# Aspartate kinase, homoserine dehydrogenase (OJ1790_D02.29-1) in Oryza sativa

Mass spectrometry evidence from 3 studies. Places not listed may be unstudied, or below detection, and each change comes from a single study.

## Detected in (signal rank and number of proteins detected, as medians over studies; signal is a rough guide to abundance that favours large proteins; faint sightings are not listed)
- leaf	no. 1100 of 7700 (2 studies, 1000 to 1300)
- seed	no. 1000 of 6000 (1 study)
- seedling	no. 860 of 4200 (1 study)